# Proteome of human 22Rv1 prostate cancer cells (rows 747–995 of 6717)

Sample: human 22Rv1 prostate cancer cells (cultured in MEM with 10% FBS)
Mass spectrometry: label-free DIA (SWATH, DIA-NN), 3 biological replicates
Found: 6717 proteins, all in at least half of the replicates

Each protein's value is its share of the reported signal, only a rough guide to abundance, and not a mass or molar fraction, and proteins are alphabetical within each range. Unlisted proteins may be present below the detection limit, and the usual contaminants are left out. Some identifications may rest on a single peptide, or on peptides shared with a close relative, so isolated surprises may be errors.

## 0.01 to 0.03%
ATP-binding cassette sub-family E member 1 (ABCE1); Palmitoyl-protein thioesterase ABHD10, mitochondrial (ABHD10); Putative protein-lysine deacylase ABHD14B (ABHD14B); Complex I assembly factor ACAD9, mitochondrial (ACAD9); Actin-related protein 3 (ACTR3); Aminoacylase-1 (ACY1); Double-stranded RNA-specific adenosine deaminase (ADAR); Alcohol dehydrogenase class-3 (ADH5); Acireductone dioxygenase (ADI1); Adenylate kinase 4, mitochondrial (AK4); Aldo-keto reductase family 1 member C3 (AKR1C3); Ankyrin repeat and EF-hand domain-containing protein 1 (ANKEF1); Acidic leucine-rich nuclear phosphoprotein 32 family member E (ANP32E).
Annexin A4 (ANXA4); AP-1 complex subunit beta-1 (AP1B1); AP-2 complex subunit beta (AP2B1); AP-2 complex subunit mu (AP2M1); DNA repair nuclease/redox regulator APEX1 (APEX1); Coatomer subunit delta (ARCN1); ADP-ribosylation factor 5 (ARF5); Rho GTPase-activating protein 1 (ARHGAP1); ADP-ribosylation factor-like protein 8B (ARL8B); Outer mitochondrial transmembrane helix translocase (ATAD1); ATP synthase F(0) complex subunit k, mitochondrial (ATP5MK); V-type proton ATPase 16 kDa proteolipid subunit c (ATP6V0C); V-type proton ATPase subunit d 1 (ATP6V0D1).
V-type proton ATPase subunit B, brain isoform (ATP6V1B2); 2-oxoisovalerate dehydrogenase subunit alpha, mitochondrial (BCKDHA); Bleomycin hydrolase (BLMH); Flavin reductase (NADPH) (BLVRB); BolA-like protein 2 (BOLA2); 3'(2'),5'-bisphosphate nucleotidase 1 (BPNT1); BRO1 domain-containing protein BROX (BROX); Transcription factor BTF3 homolog 4 (BTF3L4); eIF5-mimic protein 1 (BZW2); Multifunctional protein CAD (CAD); Carbonyl reductase [NADPH] 3 (CBR3); Cystathionine beta-synthase (CBS); CD2-associated protein (CD2AP).
CUGBP Elav-like family member 1 (CELF1); Cold-inducible RNA-binding protein (CIRBP); CDGSH iron-sulfur domain-containing protein 2 (CISD2); Cytoskeleton-associated protein 5 (CKAP5); COP9 signalosome complex subunit 5 (COPS5); COP9 signalosome complex subunit 6 (COPS6); Atypical kinase COQ8A, mitochondrial (COQ8A); Crk-like protein (CRKL); Casein kinase II subunit alpha (CSNK2A1); Catenin delta-1 (CTNND1); Src substrate cortactin (CTTN); NADH-cytochrome b5 reductase 1 (CYB5R1); NADH-cytochrome b5 reductase 3 (CYB5R3).
Dynactin subunit 2 (DCTN2); ATP-dependent RNA helicase DDX1 (DDX1); Peroxisomal 2,4-dienoyl-CoA reductase [(3E)-enoyl-CoA-producing] (DECR2); Protein DEK (DEK); 7-dehydrocholesterol reductase (DHCR7); DnaJ homolog subfamily B member 1 (DNAJB1); DnaJ homolog subfamily C member 3 (DNAJC3); DnaJ homolog subfamily C member 8 (DNAJC8); Dipeptidyl peptidase 3 (DPP3); Thymidylate kinase (DTYMK); Deoxyuridine 5'-triphosphate nucleotidohydrolase, mitochondrial (DUT); Dynein light chain 1, cytoplasmic (DYNLL1); Eukaryotic translation initiation factor 3 subunit C (EIF3C).
Eukaryotic translation initiation factor 3 subunit I (EIF3I); Eukaryotic translation initiation factor 3 subunit K (EIF3K); ELAV-like protein 1 (ELAVL1); Endoplasmic reticulum-Golgi intermediate compartment protein 1 (ERGIC1); S-formylglutathione hydrolase (ESD); Extended synaptotagmin-1 (ESYT1); Eukaryotic peptide chain release factor subunit 1 (ETF1); RNA-binding protein EWS (EWSR1); Phenylalanine--tRNA ligase beta subunit (FARSB); Squalene synthase (FDFT1); Ferrochelatase, mitochondrial (FECH); Mitochondrial fission 1 protein (FIS1); Peptidyl-prolyl cis-trans isomerase FKBP5 (FKBP5).
Ferritin heavy chain (FTH1); Lysosomal alpha-glucosidase (GAA); Grancalcin (GCA); Stalled ribosome sensor GCN1 (GCN1); Elongation factor G, mitochondrial (GFM1); Beta-galactosidase (GLB1); Glutaminase kidney isoform, mitochondrial (GLS); Glutathione S-transferase omega-1 (GSTO1); General transcription factor 3C polypeptide 5 (GTF3C5); 3-hydroxyisobutyrate dehydrogenase, mitochondrial (HIBADH); Heterogeneous nuclear ribonucleoprotein D-like (HNRNPDL); Heterogeneous nuclear ribonucleoprotein R (HNRNPR); Heterogeneous nuclear ribonucleoprotein U-like protein 1 (HNRNPUL1).
Estradiol 17-beta-dehydrogenase 11 (HSD17B11); Very-long-chain 3-oxoacyl-CoA reductase (HSD17B12); Heat shock protein beta-6 (HSPB6); Isocitrate dehydrogenase [NADP], mitochondrial (IDH2); Isocitrate dehydrogenase [NAD] subunit alpha, mitochondrial (IDH3A); Inositol monophosphatase 1 (IMPA1); Importin-7 (IPO7); Isochorismatase domain-containing protein 2 (ISOC2); Inositol-3-phosphate synthase 1 (ISYNA1); Kinesin-1 heavy chain (KIF5B); Importin subunit alpha-1 (KPNA2); Cytosol aminopeptidase (LAP3); LIM and SH3 domain protein 1 (LASP1).
Lamin-B2 (LMNB2); Lysophosphatidylcholine acyltransferase 1 (LPCAT1); U6 snRNA-associated Sm-like protein LSm2 (LSM2); U6 snRNA-associated Sm-like protein LSm7 (LSM7); U6 snRNA-associated Sm-like protein LSm8 (LSM8); Melanoma-associated antigen D2 (MAGED2); Microtubule-associated protein 1B (MAP1B); Dual specificity mitogen-activated protein kinase kinase 2 (MAP2K2); Microtubule-associated protein RP/EB family member 1 (MAPRE1); Methionine--tRNA ligase, cytoplasmic (MARS1); DNA replication licensing factor MCM2 (MCM2); DNA replication licensing factor MCM4 (MCM4); DNA replication licensing factor MCM5 (MCM5).
DNA replication licensing factor MCM6 (MCM6); Major facilitator superfamily domain-containing protein 4A (MFSD4A); Protein MON2 homolog (MON2); Mannose-P-dolichol utilization defect 1 protein (MPDU1); Large ribosomal subunit protein uL24m (MRPL24); Small ribosomal subunit protein mS34 (MRPS34); Myb-binding protein 1A (MYBBP1A); Myosin-14 (MYH14); Nicotinamide phosphoribosyltransferase (NAMPT); Alpha-soluble NSF attachment protein (NAPA); Nicastrin (NCSTN); NADH dehydrogenase [ubiquinone] iron-sulfur protein 2, mitochondrial (NDUFS2); NADH dehydrogenase [ubiquinone] iron-sulfur protein 3, mitochondrial (NDUFS3).
Protein Niban 2 (NIBAN2); Nucleoside diphosphate kinase 3 (NME3); Vesicle-fusing ATPase (NSF); NSFL1 cofactor p47 (NSFL1C); Cancer-related nucleoside-triphosphatase (NTPCR); Nuclear migration protein nudC (NUDC); ADP-sugar pyrophosphatase (NUDT5); Nuclear mitotic apparatus protein 1 (NUMA1); Nuclear pore complex protein Nup107 (NUP107); Ornithine aminotransferase, mitochondrial (OAT); Obg-like ATPase 1 (OLA1); Polyadenylate-binding protein 4 (PABPC4); Platelet-activating factor acetylhydrolase IB subunit beta (PAFAH1B1).
Phenazine biosynthesis-like domain-containing protein (PBLD); Protein-L-isoaspartate(D-aspartate) O-methyltransferase (PCMT1); PEST proteolytic signal-containing nuclear protein (PCNP); Choline-phosphate cytidylyltransferase A (PCYT1A); Protein RRP5 homolog (PDCD11); 2',5'-phosphodiesterase 12 (PDE12); Peroxisomal membrane protein 11B (PEX11B); Profilin-2 (PFN2); PHD finger-like domain-containing protein 5A (PHF5A); 1-phosphatidylinositol 4,5-bisphosphate phosphodiesterase eta-1 (PLCH1); Plectin (PLEC); Phosphomevalonate kinase (PMVK); Pyridoxine-5'-phosphate oxidase (PNPO).
Polyribonucleotide nucleotidyltransferase 1, mitochondrial (PNPT1); NADPH--cytochrome P450 reductase (POR); Amidophosphoribosyltransferase (PPAT); Peptidyl-prolyl cis-trans isomerase E (PPIE); Protein phosphatase 1G (PPM1G); Serine/threonine-protein phosphatase 2A 55 kDa regulatory subunit B alpha isoform (PPP2R2A); cAMP-dependent protein kinase catalytic subunit alpha (PRKACA); cAMP-dependent protein kinase type I-alpha regulatory subunit (PRKAR1A); Protein arginine N-methyltransferase 5 (PRMT5); Prosaposin (PSAP); Proteasome subunit beta type-2 (PSMB2); Proteasome subunit beta type-3 (PSMB3); 26S proteasome non-ATPase regulatory subunit 1 (PSMD1).
26S proteasome non-ATPase regulatory subunit 7 (PSMD7); Paraspeckle component 1 (PSPC1); Serine/threonine-protein phosphatase 2A activator (PTPA); Poly(U)-binding-splicing factor PUF60 (PUF60); Pyrroline-5-carboxylate reductase 2 (PYCR2); Ras-related protein Rab-13 (RAB13); Ras-related protein Rab-8A (RAB8A); RNA-binding protein 26 (RBM26); RNA-binding protein 39 (RBM39); RNA-binding protein 4 (RBM4); RNA-binding motif protein, X chromosome (RBMX); Reticulocalbin-1 (RCN1); Protein RER1 (RER1).
Ribonuclease inhibitor (RNH1); RNA-binding protein RO60 (RO60); RNA polymerase II-associated protein 3 (RPAP3); Ribonuclease P protein subunit p38 (RPP38); Small ribosomal subunit protein eS4, Y isoform 1 (RPS4Y1); Ribonucleoside-diphosphate reductase large subunit (RRM1); Ribosomal L1 domain-containing protein 1 (RSL1D1); RNA transcription, translation and transport factor protein (RTRAF); Protein S100-A13 (S100A13); Saccharopine dehydrogenase-like oxidoreductase (SCCPDH); Protein scribble homolog (SCRIB); Succinate dehydrogenase cytochrome b560 subunit, mitochondrial (SDHC); Serine dehydratase-like (SDSL).
Protein transport protein Sec31A (SEC31A); Septin-7 (SEPTIN7); Leukocyte elastase inhibitor (SERPINB1); Splicing factor 3A subunit 3 (SF3A3); SH3 domain-binding glutamic acid-rich-like protein 3 (SH3BGRL3); Sigma non-opioid intracellular receptor 1 (SIGMAR1); S-phase kinase-associated protein 1 (SKP1); Mitochondrial dicarboxylate carrier (SLC25A10); ADP/ATP translocase 1 (SLC25A4); Amino acid transporter heavy chain SLC3A2 (SLC3A2); WD40 repeat-containing protein SMU1 (SMU1); U5 small nuclear ribonucleoprotein 200 kDa helicase (SNRNP200); U1 small nuclear ribonucleoprotein 70 kDa (SNRNP70).
U2 small nuclear ribonucleoprotein A' (SNRPA1); Small nuclear ribonucleoprotein F (SNRPF); Sorting nexin-3 (SNX3); Proto-oncogene tyrosine-protein kinase Src (SRC); Sorcin (SRI); Signal recognition particle receptor subunit alpha (SRPRA); Serine/arginine-rich splicing factor 9 (SRSF9); Stomatin-like protein 2, mitochondrial (STOML2); Dolichyl-diphosphooligosaccharide--protein glycosyltransferase subunit STT3B (STT3B); Succinate--CoA ligase [ADP-forming] subunit beta, mitochondrial (SUCLA2); Small ubiquitin-related modifier 1 (SUMO1); Tubulin-folding cofactor B (TBCB); Very-long-chain enoyl-CoA reductase (TECR).
Protein TFG (TFG); Protein THEM6 (THEM6); Triokinase/FMN cyclase (TKFC); Calcium load-activated calcium channel (TMCO1); Transmembrane emp24 domain-containing protein 2 (TMED2); Transmembrane emp24 domain-containing protein 5 (TMED5); Transmembrane emp24 domain-containing protein 7 (TMED7); Transmembrane emp24 domain-containing protein 9 (TMED9); Transmembrane protein 33 (TMEM33); Sigma intracellular receptor 2 (TMEM97); DNA topoisomerase 1 (TOP1); Tumor protein D52 (TPD52); Elongation factor Ts, mitochondrial (TSFM).
Translocator protein (TSPO); Titin (TTN); SUMO-activating enzyme subunit 2 (UBA2); NEDD8-activating enzyme E1 catalytic subunit (UBA3); Ubiquitin-conjugating enzyme E2 L3 (UBE2L3); Ubiquitin carboxyl-terminal hydrolase isozyme L5 (UCHL5); Ubiquitin-fold modifier-conjugating enzyme 1 (UFC1); UTP--glucose-1-phosphate uridylyltransferase (UGP2); Prefoldin subunit 3 (VBP1); Vacuolar protein-sorting-associated protein 36 (VPS36); Vacuolar protein sorting-associated protein 4B (VPS4B); Tryptophan--tRNA ligase, cytoplasmic (WARS1); Pre-mRNA-splicing factor SYF1 (XAB2).
Exportin-7 (XPO7); Threonylcarbamoyl-AMP synthase (YRDC).